Title: Proteins of synaptosomes from postmortem human prefrontal cortex (Brodmann area 10) of cognitively normal individuals (rows 1–211 of 845)

Synaptosomes are sealed nerve terminals, often with attached postsynaptic membrane, pinched off when brain tissue is gently homogenized. Here they were prepared with a commercial kit from postmortem frontal pole cortex (Brodmann area 10) of people without cognitive impairment. Proteins were digested with trypsin and quantified by label-free mass spectrometry.

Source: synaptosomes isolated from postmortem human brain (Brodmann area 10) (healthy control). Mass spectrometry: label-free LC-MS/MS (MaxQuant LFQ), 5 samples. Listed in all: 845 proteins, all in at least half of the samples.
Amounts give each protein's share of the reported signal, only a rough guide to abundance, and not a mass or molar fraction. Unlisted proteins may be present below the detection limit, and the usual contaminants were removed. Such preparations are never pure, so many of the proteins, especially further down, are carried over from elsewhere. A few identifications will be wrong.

MBP (Myelin basic protein): 79000 ppm; ACTB/ACTG1 (Actin, cytoplasmic 1): 61000 ppm, known location: cytoplasm and cytoskeleton; TUBA1B/TUBA1C/TUBA1A/… (Tubulin alpha-1B chain): 43000 ppm, known location: cytoplasm and cytoskeleton; TUBB4B (Tubulin beta-4B chain): 35000 ppm, known location: cytoplasm and cytoskeleton; TUBB2A (Tubulin beta-2A chain): 34000 ppm, known location: cytoplasm and cytoskeleton; MYH10 (Myosin-10): 28000 ppm, known location: cell projection and lamellipodium; CKB (Creatine kinase B-type): 24000 ppm, known location: cytoplasm and cytosol; TUBB (Tubulin beta chain): 19000 ppm, known location: cytoplasm and cytoskeleton; STXBP1 (Syntaxin-binding protein 1): 18000 ppm, known location: cytoplasm and cytosol; BASP1 (Brain acid soluble protein 1): 18000 ppm, known location: cell membrane and cell projection; GFAP (Glial fibrillary acidic protein): 18000 ppm, known location: cytoplasm.
DPYSL2 (Dihydropyrimidinase-related protein 2): 17000 ppm, known location: cytoplasm and cytosol; TUBB4A (Tubulin beta-4A chain): 16000 ppm, known location: cytoplasm and cytoskeleton; ACTC1/ACTA1/ACTG2/… (Actin, alpha cardiac muscle 1): 14000 ppm, known location: cytoplasm and cytoskeleton; TMSB4X (Thymosin beta-4): 9800 ppm, known location: cytoplasm and cytoskeleton; ATP5F1B (ATP synthase F(1) complex subunit beta, mitochondrial): 8300 ppm, known location: mitochondrion; CAMK2A (Calcium/calmodulin-dependent protein kinase type II subunit alpha): 8000 ppm, known location: synapse and postsynaptic density; GAP43 (Neuromodulin): 7900 ppm, known location: cell membrane and cell projection; NEFL (Neurofilament light polypeptide): 7600 ppm, known location: cell projection and axon; VCAN (Versican core protein): 7200 ppm, known location: secreted and extracellular space; NEFM (Neurofilament medium polypeptide): 6900 ppm, known location: cytoplasm and cytoskeleton; VAMP2/VAMP3 (Vesicle-associated membrane protein 2): 6600 ppm, known location: cytoplasmic vesicle and secretory vesicle.
GLUD1 (Glutamate dehydrogenase 1, mitochondrial): 6400 ppm, known location: mitochondrion and endoplasmic reticulum; TUBB3 (Tubulin beta-3 chain): 6200 ppm, known location: cytoplasm and cytoskeleton; CNP (2',3'-cyclic-nucleotide 3'-phosphodiesterase): 6000 ppm, known location: membrane and melanosome; SYN1 (Synapsin-1): 5800 ppm, known location: synapse and Golgi; ATP5F1A (ATP synthase F(1) complex subunit alpha, mitochondrial): 5800 ppm, known location: mitochondrion and cell membrane; CFL1 (Cofilin-1): 5600 ppm, known location: nucleus and cytoplasm; CKMT1A (Creatine kinase U-type, mitochondrial): 5200 ppm, known location: mitochondrion; YWHAB (14-3-3 protein beta/alpha): 4900 ppm, known location: cytoplasm and melanosome; DNM1 (dynamin GTPase): 4800 ppm; INA (Alpha-internexin): 4800 ppm; YWHAZ (14-3-3 protein zeta/delta): 4800 ppm, known location: cytoplasm and melanosome.
CRYAB (Alpha-crystallin B chain): 4800 ppm, known location: cytoplasm and nucleus; YWHAG (14-3-3 protein gamma): 4700 ppm, known location: cytoplasm and cytosol; CD9 (CD9 antigen): 4600 ppm, known location: cell membrane and membrane; GNB1 (Guanine nucleotide-binding protein G(I)/G(S)/G(T) subunit beta-1): 4500 ppm; ATP1A3 (Sodium/potassium-transporting ATPase subunit alpha-3): 4300 ppm, known location: cell membrane; GAPDH (Glyceraldehyde-3-phosphate dehydrogenase): 4100 ppm, known location: cytoplasm and cytosol; ATP6V1A (V-type proton ATPase catalytic subunit A): 4000 ppm, known location: cytoplasm and cytosol; TPPP (Tubulin polymerization-promoting protein): 3800 ppm, known location: Golgi and cytoplasm; SPTBN1 (Spectrin beta chain, non-erythrocytic 1): 3800 ppm, known location: cytoplasm and cytoskeleton; SPTAN1 (Spectrin alpha chain, non-erythrocytic 1): 3800 ppm, known location: cytoplasm and cytoskeleton; HSPA8 (Heat shock cognate 71 kDa protein): 3700 ppm, known location: cytoplasm and melanosome.
ENO1 (Alpha-enolase): 3700 ppm, known location: cytoplasm and cell membrane; STX1A (Syntaxin-1A): 3700 ppm, known location: cytoplasmic vesicle and secretory vesicle; NCAM1 (Neural cell adhesion molecule 1): 3600 ppm, known location: cell membrane and secreted; ALDOA (Fructose-bisphosphate aldolase A): 3500 ppm, known location: cytoplasm and myofibril; STX1B (Syntaxin-1B): 3300 ppm, known location: membrane and nucleus; GNAO1 (Guanine nucleotide-binding protein G(o) subunit alpha): 3200 ppm, known location: cell membrane and membrane; NSF (Vesicle-fusing ATPase): 3100 ppm, known location: cytoplasm; GOLGA3 (Golgin subfamily A member 3): 3000 ppm, detected in 4 of 5, known location: cytoplasm and Golgi; SNCA (Alpha-synuclein): 3000 ppm, known location: cytoplasm and membrane; SEPTIN7 (Septin-7): 2900 ppm, known location: cytoplasm and chromosome; SYN2 (Synapsin-2): 2700 ppm, known location: synapse.
GNB2 (Guanine nucleotide-binding protein G(I)/G(S)/G(T) subunit beta-2): 2700 ppm, known location: cytoplasm and perinuclear region; ATP1A2 (Sodium/potassium-transporting ATPase subunit alpha-2): 2700 ppm, known location: membrane and cell membrane; QDPR (Dihydropteridine reductase): 2600 ppm; HBB (Hemoglobin subunit beta): 2600 ppm; TUBA4A (Tubulin alpha-4A chain): 2300 ppm, known location: cytoplasm and cytoskeleton; YWHAQ (14-3-3 protein theta): 2200 ppm, known location: cytoplasm; SNAP25 (Synaptosomal-associated protein 25): 2200 ppm, known location: cytoplasm and perinuclear region; HSPD1 (60 kDa heat shock protein, mitochondrial): 2100 ppm, known location: mitochondrion; EEF1A1P5/EEF1A1 (Putative elongation factor 1-alpha-like 3): 2100 ppm, known location: cytoplasm; SLC25A5 (ADP/ATP translocase 2): 2100 ppm, known location: mitochondrion and membrane; ATP2B4 (Plasma membrane calcium-transporting ATPase 4): 2000 ppm, known location: cell membrane and cell projection.
TNR (Tenascin-R): 2000 ppm, known location: secreted and extracellular space; PEA15 (Astrocytic phosphoprotein PEA-15): 2000 ppm, known location: cytoplasm; EPB41L3 (Erythrocyte membrane protein band 4.1 like 3): 1900 ppm; ACO2 (Aconitate hydratase, mitochondrial): 1900 ppm, known location: mitochondrion; MAP1B (Microtubule-associated protein 1B): 1900 ppm, known location: cytoplasm and cytoskeleton; PKM (Pyruvate kinase PKM): 1900 ppm, known location: cytoplasm and nucleus; SLC25A11 (Mitochondrial 2-oxoglutarate/malate carrier protein): 1800 ppm, known location: mitochondrion; CAMK2B (Calcium/calmodulin-dependent protein kinase type II subunit beta): 1800 ppm, known location: cytoplasm and cytoskeleton; ATP6V1B2 (V-type proton ATPase subunit B, brain isoform): 1800 ppm, known location: apical cell membrane and melanosome; YWHAH (14-3-3 protein eta): 1800 ppm; HSP90AB1 (Heat shock protein HSP 90-beta): 1700 ppm, known location: cytoplasm and melanosome.
CS (Citrate synthase, mitochondrial): 1700 ppm, known location: mitochondrion; TMSB10 (Thymosin beta-10): 1700 ppm, known location: cytoplasm and cytoskeleton; ALDOC (Fructose-bisphosphate aldolase C): 1700 ppm; ATP5PB (ATP synthase peripheral stalk subunit b, mitochondrial): 1700 ppm, known location: mitochondrion; UCHL1 (Ubiquitin carboxyl-terminal hydrolase isozyme L1): 1700 ppm, known location: cytoplasm and endoplasmic reticulum; SLC25A6 (ADP/ATP translocase 3): 1600 ppm, known location: mitochondrion and membrane; PGAM1/PGAM4 (Phosphoglycerate mutase 1): 1600 ppm; ENO2 (Gamma-enolase): 1600 ppm, known location: cytoplasm and cell membrane; NAPB (Beta-soluble NSF attachment protein): 1600 ppm, known location: membrane; PACSIN1 (Protein kinase C and casein kinase substrate in neurons protein 1): 1600 ppm, known location: cytoplasm and cell projection; PGRMC1 (Membrane-associated progesterone receptor component 1): 1600 ppm, known location: microsome membrane and smooth endoplasmic reticulum membrane.
CALM3/CALM2/CALM1 (Calmodulin-3): 1600 ppm, known location: cytoplasm and cytoskeleton; MAP2 (Microtubule-associated protein 2): 1500 ppm, known location: cytoplasm and cytoskeleton; SLC1A2 (Excitatory amino acid transporter 2): 1500 ppm, known location: cell membrane; KRAS (GTPase KRas): 1500 ppm, known location: cell membrane and endomembrane system; PRRT2 (Proline-rich transmembrane protein 2): 1500 ppm, known location: cell membrane and presynaptic cell membrane; SEPTIN11 (Septin-11): 1500 ppm, known location: cytoplasm and cytoskeleton; ACTR1A (Alpha-centractin): 1500 ppm, known location: cytoplasm and cytoskeleton; CLU (Clusterin): 1500 ppm, known location: secreted and cytoplasm; ALDH6A1 (Methylmalonate-semialdehyde/malonate-semialdehyde dehydrogenase [acylating], mitochondrial): 1400 ppm, known location: mitochondrion; CEND1 (Cell cycle exit and neuronal differentiation protein 1): 1400 ppm, known location: membrane; AMPH (Amphiphysin): 1400 ppm, known location: cytoplasmic vesicle and secretory vesicle.
ATP1A1 (Sodium/potassium-transporting ATPase subunit alpha-1): 1400 ppm, known location: cell membrane and basolateral cell membrane; HSP90AA1 (Heat shock protein HSP 90-alpha): 1400 ppm, known location: nucleus and cytoplasm; CNTN1 (Contactin-1): 1400 ppm, known location: cell membrane; DYNC1H1 (Cytoplasmic dynein 1 heavy chain 1): 1400 ppm, known location: cytoplasm and cytoskeleton; OPA1 (Dynamin-like GTPase OPA1, mitochondrial): 1400 ppm, known location: mitochondrion; LDHA (L-lactate dehydrogenase A chain): 1400 ppm, known location: cytoplasm; HSPA12A (Heat shock 70 kDa protein 12A): 1400 ppm, known location: cytoplasm and nucleus; MAPT (Microtubule-associated protein tau): 1400 ppm, known location: cytoplasm and cytosol; AQP4 (Aquaporin-4): 1400 ppm, known location: cell membrane and basolateral cell membrane; NDRG2 (Protein NDRG2): 1400 ppm, known location: cytoplasm and perinuclear region; CLTC (Clathrin heavy chain 1): 1400 ppm, known location: cytoplasmic vesicle membrane and membrane.
SNCB (Beta-synuclein): 1400 ppm, known location: cytoplasm; ATP6V1H (V-type proton ATPase subunit H): 1400 ppm, known location: cytoplasmic vesicle and clathrin-coated vesicle membrane; CASKIN1 (Caskin-1): 1400 ppm, known location: cytoplasm; PRDX6 (Peroxiredoxin-6): 1400 ppm, known location: cytoplasm and lysosome; SYT1 (Synaptotagmin-1): 1300 ppm, detected in 4 of 5, known location: cytoplasmic vesicle and secretory vesicle membrane; ANK2 (Ankyrin-2): 1300 ppm; RPH3A (Rabphilin-3A): 1300 ppm, known location: cytoplasmic vesicle and secretory vesicle; EHD3 (EH domain-containing protein 3): 1300 ppm, known location: recycling endosome membrane and cell membrane; CRIP2 (Cysteine-rich protein 2): 1300 ppm; TUFM (Elongation factor Tu, mitochondrial): 1300 ppm, known location: mitochondrion; TMOD2 (Tropomodulin-2): 1300 ppm, known location: cytoplasm and cytoskeleton.
PPIA (Peptidyl-prolyl cis-trans isomerase A): 1300 ppm, known location: cytoplasm and secreted; TPM3 (Tropomyosin 3): 1300 ppm; MDH2 (Malate dehydrogenase, mitochondrial): 1300 ppm, known location: mitochondrion; YWHAE (14-3-3 protein epsilon): 1200 ppm, known location: nucleus and cytoplasm; SLC25A12 (Electrogenic aspartate/glutamate antiporter SLC25A12, mitochondrial): 1200 ppm, known location: mitochondrion; PDHB (Pyruvate dehydrogenase E1 component subunit beta, mitochondrial): 1200 ppm, known location: mitochondrion; SEPTIN8 (Septin-8): 1200 ppm, known location: cytoplasm and cytoskeleton; ALB (Albumin): 1200 ppm, known location: secreted; BIN1 (Myc box-dependent-interacting protein 1): 1200 ppm, known location: nucleus and cytoplasm; TPPP3 (Tubulin polymerization-promoting protein family member 3): 1200 ppm, known location: cytoplasm and cytoskeleton; TOMM70 (Mitochondrial import receptor subunit TOM70): 1200 ppm, known location: mitochondrion.
SEPTIN9 (Septin-9): 1200 ppm, known location: cytoplasm and cytoskeleton; CADM3 (Cell adhesion molecule 3): 1200 ppm, known location: cell membrane and cell junction; SLC6A1 (Sodium- and chloride-dependent GABA transporter 1): 1100 ppm, known location: cell membrane and presynapse; CCT5 (T-complex protein 1 subunit epsilon): 1100 ppm, known location: cytoplasm and cytoskeleton; IGSF8 (Immunoglobulin superfamily member 8): 1100 ppm, known location: cell membrane; CRMP1 (Dihydropyrimidinase-related protein 1): 1100 ppm, known location: cytoplasm and cytoskeleton; RTN1 (Reticulon-1): 1100 ppm, known location: endoplasmic reticulum and Golgi; PALM (Paralemmin-1): 1100 ppm, known location: cell membrane and cell projection; NEFH (Neurofilament heavy polypeptide): 1100 ppm, known location: cytoplasm and cytoskeleton; BSG (Basigin): 1100 ppm, known location: melanosome and cell membrane; IDH2 (Isocitrate dehydrogenase [NADP], mitochondrial): 1000 ppm, known location: mitochondrion.
LSAMP (Limbic system-associated membrane protein): 1000 ppm, known location: cell membrane; PFKP (ATP-dependent 6-phosphofructokinase, platelet type): 1000 ppm, known location: cytoplasm; PFKM (ATP-dependent 6-phosphofructokinase, muscle type): 1000 ppm, known location: cytoplasm; MOG (Myelin-oligodendrocyte glycoprotein): 1000 ppm; SKP1 (S-phase kinase-associated protein 1): 1000 ppm; GPM6A (Neuronal membrane glycoprotein M6-a): 1000 ppm, known location: cell membrane and cell projection; VSNL1 (Visinin-like protein 1): 1000 ppm; DLG4 (Disks large homolog 4): 1000 ppm, detected in 4 of 5, known location: cell membrane and postsynaptic density; RTN4 (Reticulon-4): 1000 ppm, known location: endoplasmic reticulum and cell membrane; CDH13 (Cadherin-13): 1000 ppm, known location: cell membrane and cytoplasm; MAP1A (Microtubule-associated protein 1A): 1000 ppm, known location: cytoplasm and cytoskeleton.
PRDX5 (Peroxiredoxin-5, mitochondrial): 1000 ppm, known location: mitochondrion and cytoplasm; GDI1 (Rab GDP dissociation inhibitor alpha): 1000 ppm, known location: cytoplasm and Golgi; HSPA9 (Stress-70 protein, mitochondrial): 990 ppm, known location: mitochondrion and nucleus; SH3GL2 (Endophilin-A1): 990 ppm, known location: cytoplasm and membrane; PEBP1 (Phosphatidylethanolamine-binding protein 1): 960 ppm, known location: cytoplasm; CAP2 (Adenylyl cyclase-associated protein 2): 960 ppm, known location: cell membrane; ATP2B2 (Plasma membrane calcium-transporting ATPase 2): 950 ppm, known location: cell membrane and synapse; CADM2 (Cell adhesion molecule 2): 950 ppm, known location: cell membrane and synapse; ARHGDIA (Rho GDP-dissociation inhibitor 1): 940 ppm, known location: cytoplasm; RAB14 (Ras-related protein Rab-14): 940 ppm, known location: recycling endosome and early endosome membrane; ATP2B1 (Plasma membrane calcium-transporting ATPase 1): 940 ppm, known location: cell membrane and basolateral cell membrane.
PIN1 (Peptidyl-prolyl cis-trans isomerase NIMA-interacting 1): 940 ppm, known location: nucleus and cytoplasm; EPB41L1 (Band 4.1-like protein 1): 930 ppm, known location: cytoplasm and cytoskeleton; PRDX1 (Peroxiredoxin-1): 930 ppm, known location: cytoplasm and melanosome; RAB3A (Ras-related protein Rab-3A): 930 ppm, known location: cytoplasm and cytosol; CBR1 (Carbonyl reductase [NADPH] 1): 910 ppm, known location: cytoplasm; USP5 (Ubiquitin carboxyl-terminal hydrolase 5): 910 ppm, known location: cytoplasm and stress granule; SNCG (Gamma-synuclein): 910 ppm, known location: cytoplasm and perinuclear region; CAMKV (CaM kinase-like vesicle-associated protein): 910 ppm, known location: cell membrane and cytoplasmic vesicle membrane; NDUFS1 (NADH-ubiquinone oxidoreductase 75 kDa subunit, mitochondrial): 900 ppm, known location: mitochondrion; ACAT1 (Acetyl-CoA acetyltransferase, mitochondrial): 890 ppm, known location: mitochondrion; BCL2L13 (Bcl-2-like protein 13): 880 ppm, known location: mitochondrion and nucleus.
PPP2R1A (Serine/threonine-protein phosphatase 2A 65 kDa regulatory subunit A alpha isoform): 880 ppm, known location: cytoplasm and nucleus; GSN (Gelsolin): 870 ppm, known location: cytoplasm and cytoskeleton; ATP2A2 (Sarcoplasmic/endoplasmic reticulum calcium ATPase 2): 860 ppm, known location: endoplasmic reticulum and sarcoplasmic reticulum membrane; SEPTIN6 (Septin-6): 840 ppm, known location: cytoplasm and cytoskeleton; ATP6V1E1 (V-type proton ATPase subunit E 1): 840 ppm, known location: apical cell membrane and cytoplasmic vesicle; ATP5PF (ATP synthase peripheral stalk subunit F6, mitochondrial): 840 ppm, known location: mitochondrion; IMMT (MICOS complex subunit MIC60): 830 ppm, known location: mitochondrion; NFASC (Neurofascin): 830 ppm, known location: cell membrane and cell junction; CDC42 (Cell division control protein 42 homolog): 830 ppm, known location: cell membrane and cytoplasm; PLEC (Plectin): 830 ppm, known location: cytoplasm and cytoskeleton; GDAP1 (Ganglioside-induced differentiation-associated protein 1): 820 ppm.
ATP6V1G2 (V-type proton ATPase subunit G 2): 820 ppm, known location: melanosome and cytoplasmic vesicle; ARF1/ARF3 (ADP-ribosylation factor 1): 810 ppm, known location: Golgi and synapse; PYGB (Glycogen phosphorylase, brain form): 800 ppm; OMG (Oligodendrocyte-myelin glycoprotein): 800 ppm, known location: cell membrane; NDUFV2 (NADH dehydrogenase [ubiquinone] flavoprotein 2, mitochondrial): 800 ppm, known location: mitochondrion; CYB5R3 (NADH-cytochrome b5 reductase 3): 790 ppm, known location: endoplasmic reticulum and mitochondrion; OPCML (Opioid-binding protein/cell adhesion molecule): 790 ppm, known location: cell membrane; SV2B (Synaptic vesicle glycoprotein 2B): 790 ppm, detected in 4 of 5, known location: cytoplasmic vesicle and secretory vesicle; ATL1 (Atlastin-1): 790 ppm, known location: endoplasmic reticulum and Golgi; NDUFA7 (NADH dehydrogenase [ubiquinone] 1 alpha subcomplex subunit 7): 790 ppm, known location: mitochondrion; PRKCA (Protein kinase C alpha type): 790 ppm, known location: cytoplasm and cell membrane.
STMN1/STMN2 (Stathmin): 790 ppm, known location: cytoplasm and cytoskeleton; TAGLN3 (Transgelin-3): 780 ppm; SCAMP1 (Secretory carrier-associated membrane protein 1): 770 ppm, known location: Golgi and recycling endosome membrane; SLC12A5 (Solute carrier family 12 member 5): 770 ppm, detected in 4 of 5, known location: cell membrane and cell projection; LDHB (L-lactate dehydrogenase B chain): 770 ppm, known location: cytoplasm and mitochondrion; SLC1A3 (Excitatory amino acid transporter 1): 770 ppm, known location: cell membrane; CCT4 (T-complex protein 1 subunit delta): 770 ppm, known location: cytoplasm and melanosome; C1QBP (Complement component 1 Q subcomponent-binding protein, mitochondrial): 760 ppm, known location: mitochondrion and nucleus; SV2A (Synaptic vesicle glycoprotein 2A): 740 ppm, detected in 4 of 5, known location: presynapse and cytoplasmic vesicle; ATP5PO (ATP synthase peripheral stalk subunit OSCP, mitochondrial): 740 ppm, known location: mitochondrion; MARCKS (Myristoylated alanine-rich C-kinase substrate): 740 ppm, known location: cell membrane and cytoplasm.
NDUFA8 (NADH dehydrogenase [ubiquinone] 1 alpha subcomplex subunit 8): 730 ppm, known location: mitochondrion; SNAP91 (Clathrin coat assembly protein AP180): 730 ppm, known location: cell membrane and membrane.

Synaptic vesicle and release proteins such as STXBP1, synapsin-1, VAMP2 and syntaxin-1A/1B rank high, alongside abundant cytoskeletal proteins (actin, tubulins, neurofilaments). Myelin basic protein leads the list, and GFAP and CNP are also prominent, so this kit-based synaptosome fraction carries substantial myelin and astrocyte material.